PER73 (Peroxidase 73) in Arabidopsis thaliana [Q43873]

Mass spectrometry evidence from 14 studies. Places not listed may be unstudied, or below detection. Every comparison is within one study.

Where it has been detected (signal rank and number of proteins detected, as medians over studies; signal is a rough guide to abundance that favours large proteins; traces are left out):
• root [#2400 of 5700 (6 studies, 650 to 4300)]
• seedling [#2800 of 5000 (5 studies, 2400 to 4200)]

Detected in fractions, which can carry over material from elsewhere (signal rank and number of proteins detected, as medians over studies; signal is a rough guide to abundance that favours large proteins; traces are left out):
• root, plasma membrane [#550 of 4800 (1 study)]

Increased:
• roots of Arabidopsis thaliana seedlings; G. diazotrophicus PAL5 volatiles (21 days) vs no volatiles: quantified only in bacterial volatiles (n=3)
• seeds of Arabidopsis thaliana accession Col-0; imbibed (48 h) vs after-ripened seeds, monosomal fraction: quantified only in Col IM mono (n=3)

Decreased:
• whole seedlings of Arabidopsis thaliana Col-0 grown 3 days in the dark; 96 h white light vs 0 h (etiolated): 2.2-fold (n=3)